## Mus musculus Kcnj14, ATP-sensitive inward rectifier potassium channel 14

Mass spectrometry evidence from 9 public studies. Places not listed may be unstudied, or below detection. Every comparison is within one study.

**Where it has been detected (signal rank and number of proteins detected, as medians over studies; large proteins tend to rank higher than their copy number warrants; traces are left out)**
- retina  no. 2300 of 5300 (6 studies, 740 to 3700)

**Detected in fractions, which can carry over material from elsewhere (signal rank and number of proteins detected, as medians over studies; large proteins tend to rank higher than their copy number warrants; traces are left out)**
- retina, membranes  no. 910 of 4200 (1 study)

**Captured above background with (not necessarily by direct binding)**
- wild-type Cplx4 peptide pull-down vs SNARE-binding-deficient mutant Cplx4 peptide pull-down — Cplx4 peptide affinity purifications from detergent extracts of adult mouse retina — 2.1-fold (n=6, technical repeats)

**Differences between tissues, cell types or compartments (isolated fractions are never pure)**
- outer nuclear layer vs photoreceptor segments, in control mice — Mus musculus — 1.5-fold lower (n=6)